Thioredoxin domain-containing protein (Tc00.1047053508173.160), Trypanosoma cruzi [Q4DV70]

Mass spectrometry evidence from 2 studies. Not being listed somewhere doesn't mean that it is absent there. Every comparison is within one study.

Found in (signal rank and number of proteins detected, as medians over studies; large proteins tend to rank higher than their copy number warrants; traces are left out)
cultured cells	#270 of 1900 (1 study)
epimastigotes	#1400 of 7500 (1 study)
trypomastigotes	#1600 of 3400 (1 study)
cultured cells	#1300 of 1900 (1 study)